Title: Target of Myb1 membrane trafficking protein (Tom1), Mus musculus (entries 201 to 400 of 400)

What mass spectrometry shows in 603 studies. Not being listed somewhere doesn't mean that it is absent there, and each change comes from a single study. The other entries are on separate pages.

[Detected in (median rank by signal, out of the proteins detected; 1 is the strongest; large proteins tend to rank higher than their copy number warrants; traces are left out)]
* primary neurons: rank 4000 of 9200 (1 study)
* thymus: rank 3700 of 7900 (2 studies, 3700 to 3800)
* splenic red pulp macrophages: rank 3400 of 6400 (1 study)
* MEF cells: rank 3000 of 5100 (1 study)
* CLU177 cells: rank 2700 of 4100 (1 study)
* skin fibroblasts: rank 3200 of 5400 (1 study)
* marginal zone B cells: rank 3000 of 4900 (1 study)
* splenic marginal zone B cells: rank 3000 of 4900 (1 study)
* neuroblastoma tumor: rank 3900 of 8200 (2 studies, 3900 to 4000)
* cancer-associated fibroblasts: rank 3300 of 5500 (1 study)
* Paneth cells (Mus musculus with Salmonella enterica): rank 3000 of 4600 (1 study)
* CD8+ T cells: rank 3700 of 6900 (8 studies, middle half 3300 to 4200)
* head: rank 3400 of 5800 (1 study)
* embryo head: rank 3900 of 7400 (1 study)
* kidney medullary cells: rank 2900 of 4200 (1 study)
* B cells: rank 3700 of 6800 (2 studies, 3600 to 3900)
* spleen B cells: rank 3500 of 5900 (2 studies, 3400 to 3600)
* ovary: rank 4100 of 7900 (1 study)
* hepatoma cells: rank 4300 of 8600 (1 study)
* cytotoxic T cells: rank 3800 of 6700 (4 studies, 3200 to 4200)
* activated CD4+ T cells: rank 3300 of 4800 (1 study)
* somites: rank 4200 of 7500 (1 study)
* liver sinusoidal endothelial cells: rank 3900 of 6500 (1 study)
* anterior presomitic mesoderm: rank 4300 of 7500 (1 study)
* blood myeloid cells: rank 3900 of 6000 (1 study)
* B16-F10 cells: rank 4300 of 7400 (1 study)
* ML-1 cells: rank 4200 of 7000 (1 study)
* CD4+ T cells: rank 4300 of 7100 (5 studies, 3100 to 5000)
* MH22a cells: rank 4200 of 6300 (1 study)
* posterior presomitic mesoderm: rank 4500 of 7400 (1 study)
* N9 microglia: rank 4300 of 6300 (1 study)
* tenocytes: rank 4200 of 6200 (1 study)
* small intestine: rank 4700 of 6900 (1 study)

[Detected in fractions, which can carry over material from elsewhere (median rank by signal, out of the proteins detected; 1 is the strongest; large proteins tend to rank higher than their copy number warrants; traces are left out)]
* B16-F1R2 cells, extracellular vesicles: rank 150 of 1500 (1 study)
* B16-F1 cells, extracellular vesicles: rank 150 of 1500 (1 study)
* B16-F10 cells, extracellular vesicles: rank 280 of 1400 (2 studies, 200 to 360)
* heart, membranes: rank 640 of 4900 (1 study)
* bone marrow-derived dendritic cells, phagosomes: rank 450 of 2300 (1 study)
* bone marrow neutrophils, neutrophil extracellular traps: rank 720 of 4600 (1 study)
* hippocampus, soluble fraction: rank 430 of 1500 (1 study)
* dental epithelium, nucleus: rank 540 of 2000 (1 study)
* gonadal white adipocytes, culture medium: rank 1000 of 6900 (1 study)
* hippocampus, cytosol: rank 1100 of 7800 (1 study)
* bone marrow, cytoplasm: rank 1100 of 7300 (1 study)
* cerebral cortex, cytosol: rank 1200 of 8200 (1 study)
* bone marrow neutrophils, neutrophil extracellular traps (Mus musculus with SFTS virus): rank 930 of 4200 (1 study)
* striatum, synaptosomes: rank 1300 of 7800 (1 study)
* cerebral cortex, synaptosomes: rank 1300 of 8100 (1 study)
* dermal microvascular endothelial cells, extracellular vesicles: rank 890 of 3300 (1 study)
* hippocampus, synaptosomes: rank 1400 of 8100 (1 study)
* cortical neuron neurites, neurites: rank 1200 of 4500 (1 study)
* stem cells, chromatin: rank 1300 of 4300 (1 study)
* kidney, nuclear extract: rank 1800 of 7200 (1 study)
* embryonic stem cells, nucleus: rank 1800 of 6700 (1 study)
* lung, nuclear extract: rank 2000 of 7400 (1 study)
* cerebral cortex, synaptoneurosomes: rank 2300 of 8600 (1 study)
* bone marrow, membranes: rank 2300 of 8500 (1 study)

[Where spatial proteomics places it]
* cytoplasm: liver

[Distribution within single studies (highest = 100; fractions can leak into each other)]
* podocytes 100, mesangial cells 34, glomerular endothelial cells 27
* blastocyst 100, morula 74, 8-cell embryo 45, 4-cell embryo 36, down to MII oocytes 21
* BV-2 cells 100, cultured microglia 99, microglia 33
* heart 100, skeletal muscle 56, subcutaneous white adipose tissue 51, brain 50, down to spleen 30
* paw skin 100, sciatic nerve 49, dorsal spinal cord 46, dorsal root ganglion 42
* fractions of neural stem cells: cytosol 100, whole 84, nucleus 39
* fractions of 4T1 cells: small extracellular vesicles 100, blebbisomes 54, motile vesicles 54, large extracellular vesicles 48, down to 2800 g pellet 28

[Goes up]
* secreted proteins in concentrated culture supernatant of mouse 9091 pancreatic cancer cells; trametinib plus nintedanib (7 days) vs untreated: 2.1-fold (n=3)
* brain of C57BL/6J mice; 4 weeks vs 1 week of age: 1.7-fold (n=9)
* mouse C3H10T1/2 cells; Acly shRNA knockdown vs control: 1.6-fold (n=3)
* primary CD4+ T cells from mice transduced with a Foxk1 vector vs primary CD4+ T cells from mice transduced with an empty vector; FOXK1 overexpression vs empty vector, non-stimulated: 1.5-fold (n=4)
* primary CD4+ T cells from mice transduced with a Foxk1 vector vs primary CD4+ T cells from mice transduced with an empty vector; FOXK1 overexpression vs empty vector, both activated with CD3/CD28 for 24 h: 1.8-fold (n=4)
* mouse E14 embryonic stem cells; mTOR inhibitor (24 h) vs untreated: 1.9-fold (n=3)
* mouse E14 embryonic stem cells; mTOR inhibitor (48 h) vs untreated: 1.8-fold (n=3)
* mouse EPP2 pancreatic cancer cells with doxycycline-induced Cas9; Ctu1 knockout vs control, both with 50 nM rapamycin: 1.7-fold (n=5)
* mouse EPP2 pancreatic cancer cells with doxycycline-induced Cas9; Elp3 knockout vs control, both with 50 nM rapamycin: 1.8-fold (n=5)
* mouse EPP2 pancreatic cancer cells with doxycycline-induced Cas9; 50 nM rapamycin (40 h) vs DMSO in Ctu1 knockout cells: 1.7-fold (n=5)
* mouse EPP2 pancreatic cancer cells with doxycycline-induced Cas9; 50 nM rapamycin (40 h) vs DMSO in Elp3 knockout cells: 1.8-fold (n=5)
* heart of young mice; cardiac-specific Cox10 knockout vs wild type: 1.3-fold (n=5)
* neutrophils differentiated from mouse Hoxb8 cells for 4 days vs mouse Hoxb8 cell-derived progenitors, before differentiation; day 4 neutrophils vs day 0 progenitors, control cells: 3.7-fold (n=3)
* cultured mouse keratinocytes co-cultured with dermal fibroblasts; Foxn1 overexpression vs GFP control, both in normoxia: 1.9-fold
* mouse oocytes and preimplantation embryos; late 1-cell embryo vs MII oocyte: 1.7-fold (n=3)
* whole lenses of postnatal day 30 C57BL/6J mice vs whole lenses of postnatal day 1 C57BL/6J mice; postnatal day 30 vs postnatal day 1, wild type: 1.4-fold (n=3)
* cytoplasmic fraction of livers from 3-month-old C57BL/6 mice; hepatocyte-specific Atg7 knockout vs control: 1.6-fold
* cultured primary mouse mast cells; IL-4 vs untreated: 1.7-fold (n=4)
* cultured primary mouse mast cells; IgE and IL-4 vs untreated: 1.7-fold (n=4)
* cultured primary mouse mast cells; IL-4 and IL-33 vs untreated: 1.7-fold (n=4)
* cultured primary mouse mast cells; IgE, IL-4 and IL-33 vs untreated: 1.5-fold (n=4)
* oocyte-like cells (mini-oocytes) induced in culture from mouse embryonic stem cells vs fully grown oocytes collected from ovaries of mice; 4F mini-oocytes (day 21) vs in vivo fully grown oocytes: 6.8-fold (n=3)
* oocyte-like cells (mini-oocytes) induced in culture from mouse embryonic stem cells vs fully grown oocytes collected from ovaries of mice; 8F mini-oocytes (day 21) vs in vivo fully grown oocytes: 7.3-fold (n=3)
* neural stem cells differentiated in culture from mouse E14 embryonic stem cells; Mettl9 knockout vs wild type: 3.4-fold (n=3)
* mouse NIH-3T3 fibroblasts; valinomycin vs vehicle: 2.5-fold (n=3)
* primary myoblasts isolated from mouse gastrocnemius muscle and expanded in culture; ERK inhibitor (24 h) vs DMSO: 2.3-fold (n=3)
* superior mesenteric artery of 14-week-old mice; smooth muscle-specific LRP1 knockout vs wild type: quantified only in LRP1 knockout (n=4)

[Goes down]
* B cells purified from lymph nodes of adult C57BL/6 mice; anti-CD40 (40 h) vs naive: 1.6-fold (n=3)
* B cells purified from lymph nodes of adult C57BL/6 mice; anti-IgM (40 h) vs naive: 2.4-fold (n=3)
* B cells purified from lymph nodes of adult C57BL/6 mice; anti-IgM + anti-CD40 (40 h) vs naive: 2.8-fold (n=3)
* B cells purified from lymph nodes of adult C57BL/6 mice; anti-IgM + IL-4 (40 h) vs naive: 1.7-fold (n=3)
* FACS-sorted blood progenitor cells from mice; GATA-2 -77 enhancer mutant vs wild type: 1.7-fold (n=3)
* CD8 T cells from spleen of mice; Ant2 knockout vs wild type: quantified only in Wild type (n=5)
* CD8+ T cells from wild-type mice; CD3/CD28 stimulation for 48 h vs not stimulated, Foxk1 knockout: 1.9-fold (n=4)
* mouse embryonic fibroblasts and early iPSC colonies during reprogramming with Yamanaka factors; CYLD-deficient vs wild-type, day 4 of reprogramming: 1.6-fold (n=3)
* mouse embryonic fibroblasts and early iPSC colonies during reprogramming with Yamanaka factors; day 3 vs day 0 of reprogramming, CYLD-deficient: 1.6-fold (n=3)
* mouse E14Tg2a embryonic stem cells; serum/LIF steady state vs 2iL ground state: 1.7-fold (n=3)
* forepaws of mice; RDEB vs wild type, 3-4 weeks old: 1.8-fold (n=3)
* leukemia stem cell-enriched GFP+Kit+ bone marrow cells from mice transplanted with LSK cells transduced with an oncogene; AML1-ETO-driven vs MLL-AF9-driven leukemia: 2-fold (n=4)
* oocytes isolated from mouse ovaries; postnatal day 5 vs day 2: 1.5-fold (n=6)
* oocytes isolated from mouse ovaries; postnatal day 15 vs day 10: 1.9-fold (n=6)
* primary hepatocytes isolated from liver of adult male C57BL/6NTac mice and 2D-cultured vs liver of adult male C57BL/6NTac mice; 24 h 2D culture of primary hepatocytes vs whole liver: 1.9-fold (n=8)
* subcutaneous white adipose tissue of adult male C57BL/6 mice; high-fat diet in low responders vs control diet: 1.6-fold (n=5)

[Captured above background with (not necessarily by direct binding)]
* streptavidin pull-downs from cortex of adult mice; Aldh1l1-TurboID astrocyte pull-down vs no-TurboID control pull-down: 10-fold (n=5)
* streptavidin pull-downs of biotin-tetrazine clicked proteins from mouse DC2.4 dendritic cells; 10 µM sterculic acid vs vehicle, both after 100 ng/mL LPS for 24 h: 2.6-fold (n=3)
* lysosome immunoprecipitates from liver of adult mice; LysoTag (L+) lysosome IP vs control (L-) IP: 52-fold (n=3)
* anti-HA lysosome immunoprecipitates from mouse Neuro-2a neuroblastoma cells; TMEM192-3xHA anti-HA LysoIP vs untagged background, cells without human APOE: 12-fold (n=3)
* anti-HA lysosome immunoprecipitates from mouse Neuro-2a neuroblastoma cells; TMEM192-3xHA anti-HA LysoIP vs untagged background, cells expressing human APOE3: 14-fold (n=3)
* anti-HA lysosome immunoprecipitates from mouse Neuro-2a neuroblastoma cells; TMEM192-3xHA anti-HA LysoIP vs untagged background, cells expressing human APOE4: 9-fold (n=3)
* streptavidin pull-downs of APEX2-biotinylated proteins from the substantia nigra pars compacta of adult mice with Anxa1-Cre-targeted dopamine neurons; Anxa1-Cre APEX2 pull-down vs Cre-negative control, Lrrk2 G2019S vehicle: 5-fold (n=3)

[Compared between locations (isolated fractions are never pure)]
* extracellular vesicles from mouse 4T1 breast cancer cells; MoVes vs small EVs: 1.7-fold lower (n=3)
* Mus musculus; isolated brain endothelial cells vs full brain tissue: 1.7-fold lower (n=4)
* Mus musculus; cTECs vs mTECs: 1.3-fold higher (n=3)
* Mus musculus; distal vs proximal colon epithelium: 1.8-fold lower (n=4)
* Mus musculus; kidney vs brain: 1.6-fold lower (n=2)
* Mus musculus nuclear extract; kidney vs liver, ZT7: 1.6-fold higher (n=3)
* Mus musculus; liver vs brain: 1.5-fold lower (n=2)
* mouse neural stem cells; nucleus vs whole cell input: 2.1-fold lower (n=4)
* mouse neural stem cells; nucleus vs cytosol: 2.6-fold lower (n=4)
* Mus musculus; pDC vs cDC1: 7.2-fold higher (n=4)
* Mus musculus; pDC vs cDC2: 5.5-fold higher (n=4)
* Mus musculus; podocytes vs endothelial cells: 3.6-fold higher (n=5)
* Mus musculus; outer nuclear layer vs photoreceptor segments, in control mice: 1.6-fold lower (n=6)

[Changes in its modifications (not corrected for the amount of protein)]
* S160 phosphorylation (O88746): 3T3-L1 adipocytes differentiated in culture from fibroblasts; BCNU and auranofin (2 h) vs untreated, both stimulated with insulin: 4.7-fold higher (n=4)
* S160 phosphorylation (O88746): quiescent primary lung fibroblasts from mice, grown to confluence in culture; 32 °C vs 37 °C, both in 350 mOsm/l medium: 1.6-fold lower (n=2)
* S160 and/or T164 phosphorylation (O88746): mouse 3T3-L1 adipocytes differentiated in culture; insulin (100 nM, 10 min) vs no insulin, in control cells: 3-fold higher (n=6)
* S160 and/or T164 phosphorylation (O88746): mouse 3T3-L1 adipocytes differentiated in culture; insulin (100 nM, 10 min) vs no insulin, in dexamethasone-treated cells: 4.9-fold higher (n=4)
* S160 and/or T164 phosphorylation (O88746): mouse 3T3-L1 adipocytes differentiated in culture; insulin (100 nM, 10 min) vs no insulin, in MPQ-treated cells: 3.2-fold higher (n=4)
* S160 and/or T164 phosphorylation (O88746): mouse 3T3-L1 adipocytes differentiated in culture; insulin (100 nM, 10 min) vs no insulin, in antimycin A-treated cells: 2.2-fold higher (n=4); this study has 2 more such comparisons
* S176 phosphorylation (O88746): mouse Ba/F3 pro-B cells expressing JAK2 V617F; Ybx1 shRNA knockdown vs non-targeting shRNA: 2.7-fold lower (n=4)
* S176 phosphorylation (O88746): cultured hippocampal neurons from mouse embryos (DIV21); high KCl (56 mM, 5 min) vs low KCl (5.6 mM, 5 min): 1.4-fold higher (n=4)
* S180 phosphorylation (O88746): 3T3-L1 adipocytes differentiated in culture from fibroblasts; BCNU and auranofin (2 h) vs untreated, both without insulin: 2.8-fold higher (n=4)
* S180 phosphorylation (O88746): Erk1-knockout, Erk2-null mouse embryonic stem cells expressing analogue-sensitive Erk2 Q103A and inducible cRAF-ErT2; 4OHT induction of cRAF-ErT2 (2 h) vs non-induced, both with DMSO: 3.7-fold higher (n=3)
* S180 phosphorylation (O88746): Erk1-knockout, Erk2-null mouse embryonic stem cells expressing analogue-sensitive Erk2 Q103A and inducible cRAF-ErT2; 1-NM-PP1 vs DMSO pretreatment, both with 4OHT induction: 3-fold lower (n=3)
* S180 phosphorylation (O88746): striatum of mice; low dose SKF vs vehicle: quantified only in vehicle (n=4)
* S208 phosphorylation (O88746): mouse Ba/F3 pro-B cells expressing JAK2 V617F; Ybx1 shRNA knockdown vs non-targeting shRNA: 1.6-fold higher (n=4)
* S208 phosphorylation (O88746): cortex of 4-6 week-old mice; TrkC D240A;D242A knock-in vs wild type: 1.4-fold lower (n=4)
* S208 phosphorylation (O88746): mouse embryonic stem cells grown in SILAC medium; etoposide (0.5 µM, 4 h) vs untreated: 2-fold lower (n=2)
* S208 phosphorylation (UID112450): mouse IB10 embryonic stem cells; 1 Gy X-rays vs unirradiated, 4 h after irradiation: 1.5-fold lower (n=6)
* S355 phosphorylation (O88746): mouse 3T3-L1 adipocytes differentiated in culture; LY2090314 (100 nM, 20 min) vs DMSO: 7.2-fold lower (n=4)
* S359 phosphorylation (O88746): mouse 3T3-L1 adipocytes differentiated in culture; LY2090314 (100 nM, 20 min) vs DMSO: 1.7-fold higher (n=4)
* S376 phosphorylation (O88746): mouse 3T3-L1 adipocytes differentiated in culture; insulin (100 nM, 10 min) vs no insulin, in control cells: 7.1-fold higher (n=6)
* S376 phosphorylation (O88746): mouse 3T3-L1 adipocytes differentiated in culture; insulin (100 nM, 10 min) vs no insulin, in dexamethasone-treated cells: 3.2-fold higher (n=4)
* S376 phosphorylation (O88746): mouse 3T3-L1 adipocytes differentiated in culture; insulin (100 nM, 10 min) vs no insulin, in TNF-treated cells: 4.4-fold higher (n=4)
* S376 phosphorylation (O88746): mouse 3T3-L1 adipocytes differentiated in culture; insulin (100 nM, 10 min) vs no insulin, in MPQ-treated cells: 8.5-fold higher (n=4); this study has 5 more such comparisons
* S376 phosphorylation (O88746): mouse Ba/F3 pro-B cells expressing JAK2; JAK2 V617F vs wild-type JAK2, both untreated: quantified only in WT untreated (n=4)
* S376 phosphorylation (O88746): mouse Ba/F3 pro-B cells expressing JAK2; EPO vs untreated, wild-type JAK2: quantified only in WT untreated (n=4)
* S405 phosphorylation (O88746): mouse 3T3-L1 adipocytes differentiated in culture; dexamethasone vs untreated, both insulin-stimulated: 2.5-fold higher (n=4)
* S405 phosphorylation (O88746): mouse 3T3-L1 adipocytes differentiated in culture; antimycin A vs untreated, both insulin-stimulated: 7.9-fold higher (n=4)
* S405 phosphorylation (O88746): mouse 3T3-L1 adipocytes differentiated in culture; dexamethasone vs untreated, both unstimulated: 3.1-fold higher (n=4)
* S405 phosphorylation (O88746): mouse 3T3-L1 adipocytes differentiated in culture; antimycin A vs untreated, both unstimulated: 13-fold higher (n=4)
* S405 phosphorylation (O88746): mouse Ba/F3 pro-B cells expressing JAK2; JAK2 V617F vs wild-type JAK2, both untreated: 1.9-fold lower (n=4)
* S405 phosphorylation (O88746): mouse Ba/F3 pro-B cells expressing JAK2; ruxolitinib and EPO vs EPO alone, wild-type JAK2: 4.5-fold lower (n=4)
* S405 phosphorylation (O88746): left ventricle tissue of adult mice; enalapril and metoprolol vs saline, in sham-operated mice: 3.7-fold lower (n=6)
* S405 phosphorylation (O88746): muscle bundles of mice; compound 258 (30 min) vs vehicle (30 min): 2.4-fold higher (n=5)
* S462 phosphorylation (O88746): 3T3-L1 adipocytes differentiated in culture from fibroblasts; BCNU and auranofin (2 h) vs untreated, both without insulin: 3.9-fold higher (n=4)
* S462 phosphorylation (O88746): 3T3-L1 adipocytes differentiated in culture from fibroblasts; BCNU and auranofin (2 h) vs untreated, both stimulated with insulin: 1.9-fold higher (n=4)
* S462 phosphorylation (O88746): 3T3-L1 adipocytes differentiated in culture from fibroblasts; insulin stimulation vs no insulin, both untreated: 18-fold higher (n=4)
* S462 phosphorylation (O88746): mouse 3T3-L1 adipocytes differentiated in culture; LY2090314 (100 nM, 20 min) vs DMSO: 1.6-fold higher (n=4)
* S462 phosphorylation (O88746): mouse 3T3-L1 adipocytes differentiated in culture; insulin (100 nM, 10 min) vs no insulin, in control cells: 15-fold higher (n=6)
* S462 phosphorylation (O88746): mouse 3T3-L1 adipocytes differentiated in culture; insulin (100 nM, 10 min) vs no insulin, in dexamethasone-treated cells: 17-fold higher (n=4)
* S462 phosphorylation (O88746): mouse 3T3-L1 adipocytes differentiated in culture; insulin (100 nM, 10 min) vs no insulin, in MPQ-treated cells: 10-fold higher (n=4); this study has 3 more such comparisons
* S462 phosphorylation (O88746): mouse Ba/F3 pro-B cells expressing JAK2; JAK2 V617F vs wild-type JAK2, both untreated: 1.5-fold higher (n=4)
* S462 phosphorylation (O88746): mouse Ba/F3 pro-B cells expressing JAK2; EPO vs untreated, wild-type JAK2: 1.8-fold higher (n=4)
* S462 phosphorylation (O88746): mouse Ba/F3 pro-B cells expressing JAK2; ruxolitinib and EPO vs EPO alone, wild-type JAK2: 2.3-fold lower (n=4)
* S462 phosphorylation (O88746): mouse Ba/F3 pro-B cells expressing JAK2 V617F; Ybx1 shRNA knockdown vs non-targeting shRNA: 1.8-fold lower (n=4)
* S462 phosphorylation (O88746): mouse Ba/F3 cells expressing FLT3-ITD with the insertion in the juxtamembrane domain; quizartinib (1.5 h) vs untreated: 2.8-fold lower (n=4)
* S462 phosphorylation (O88746): mouse Ba/F3 cells expressing FLT3-ITD with the insertion in the juxtamembrane domain; quizartinib (24 h) vs untreated: 3.2-fold lower (n=4)
* S462 phosphorylation (O88746): brain (anterior left hemisphere) of mice; P301S (PS19) tauopathy model vs wild type: 1.7-fold higher (n=4)
* S462 phosphorylation (O88746): ULK1/ULK2 double knockout mouse embryonic fibroblasts; HBSS starvation (1 h) vs fed DMEM, in ULK1-re-expressing cells: 2.5-fold lower (n=5)
* S462 phosphorylation (O88746): Erk1-knockout, Erk2-null mouse embryonic stem cells expressing analogue-sensitive Erk2 Q103A and inducible cRAF-ErT2; 4OHT induction of cRAF-ErT2 (2 h) vs non-induced, both with DMSO: 1.7-fold higher (n=3)
* S462 phosphorylation (O88746): left ventricle tissue of adult mice; enalapril and metoprolol vs saline, in sham-operated mice: 3-fold lower (n=6)
* S462 phosphorylation (O88746): quiescent primary lung fibroblasts from mice, grown to confluence in culture; 32 °C vs 37 °C, both in 350 mOsm/l medium: 1.7-fold lower (n=2)
* S464 phosphorylation (O88746): mouse 3T3-L1 adipocytes differentiated in culture; insulin (100 nM, 10 min) vs no insulin, in antimycin A-treated cells: 7.5-fold higher (n=4)
* S464 phosphorylation (O88746): Erk1-knockout, Erk2-null mouse embryonic stem cells expressing analogue-sensitive Erk2 Q103A and inducible cRAF-ErT2; 4OHT induction of cRAF-ErT2 (2 h) vs non-induced, both with DMSO: 1.7-fold higher (n=3)
* S464 phosphorylation (O88746): Erk1-knockout, Erk2-null mouse embryonic stem cells expressing analogue-sensitive Erk2 Q103A and inducible cRAF-ErT2; 1-NM-PP1 vs DMSO pretreatment, both with 4OHT induction: 2-fold lower (n=3)
* S472 phosphorylation (O88746): mouse 3T3-L1 adipocytes differentiated in culture; dexamethasone vs untreated, both insulin-stimulated: 1.7-fold lower (n=4)
* S472 phosphorylation (O88746): mouse 3T3-L1 adipocytes differentiated in culture; dexamethasone vs untreated, both unstimulated: 1.8-fold lower (n=4)
* S472 phosphorylation (O88746): mouse Ba/F3 pro-B cells expressing JAK2; ruxolitinib and EPO vs EPO alone, wild-type JAK2: 1.6-fold lower (n=4)
* S472 phosphorylation (O88746): ULK1/ULK2 double knockout mouse embryonic fibroblasts; HBSS starvation (1 h) vs fed DMEM, in ULK1-re-expressing cells: 1.7-fold higher (n=5)
* S472 phosphorylation (O88746): left ventricle tissue of adult mice; enalapril and metoprolol vs saline, in sham-operated mice: 2-fold higher (n=6)
* S472 phosphorylation (O88746): liver of mice; long-acting glucagon analogue vs vehicle, chow diet: 2.7-fold lower (n=4)
* S472 phosphorylation (O88746): quiescent primary lung fibroblasts from mice, grown to confluence in culture; 32 °C vs 37 °C, both in 350 mOsm/l medium: 1.5-fold higher (n=2)
* S472 phosphorylation (O88746): muscle bundles of mice; compound 258 (2 h) vs vehicle (2 h): 2.2-fold lower (n=5)
* T154 and/or T164 phosphorylation (O88746): Erk1-knockout, Erk2-null mouse embryonic stem cells expressing analogue-sensitive Erk2 Q103A and inducible cRAF-ErT2; 4OHT induction of cRAF-ErT2 (2 h) vs non-induced, both with DMSO: 1.7-fold higher (n=3)
* T164 phosphorylation (O88746): 3T3-L1 adipocytes differentiated in culture from fibroblasts; BCNU and auranofin (2 h) vs untreated, both stimulated with insulin: 6-fold higher (n=4)
* T164 phosphorylation (O88746): brain (anterior left hemisphere) of mice; P301S (PS19) tauopathy model vs wild type: 2.1-fold higher (n=4)
* T174 phosphorylation (O88746): mouse Ba/F3 pro-B cells expressing JAK2; ruxolitinib and EPO vs EPO alone, wild-type JAK2: quantified only in WT EPO (n=4)
* T174 phosphorylation (O88746): cultured hippocampal neurons from mouse embryos (DIV21); high KCl (56 mM, 5 min) vs low KCl (5.6 mM, 5 min): 1.8-fold lower (n=4)
* T174 phosphorylation (O88746): mouse NIH3T3 cell clones stably expressing human Erk1; day 3 vs day 1 after plating, wild-type Erk1: 5.5-fold lower (n=3)
* T174 phosphorylation (O88746): mouse NIH3T3 cell clones stably expressing human Erk1; day 3 vs day 1 after plating, Erk1 R84H: 2.7-fold lower (n=3)
* T174 phosphorylation (O88746): mouse NIH3T3 cell clones stably expressing human Erk1; day 3 vs day 1 after plating, Erk1 R84S: 2.6-fold lower (n=3)
* T211 phosphorylation (O88746): mouse embryonic stem cells grown in SILAC medium; etoposide (0.5 µM, 4 h) vs untreated: 2.4-fold lower (n=2)
* T211 phosphorylation (UID137112): mouse IB10 embryonic stem cells; 1 Gy X-rays vs unirradiated, 4 h after irradiation: 1.5-fold lower (n=6)
* T358 phosphorylation (O88746): Erk1-knockout, Erk2-null mouse embryonic stem cells expressing analogue-sensitive Erk2 Q103A and inducible cRAF-ErT2; 4OHT induction of cRAF-ErT2 (2 h) vs non-induced, both with DMSO: 1.4-fold lower (n=3)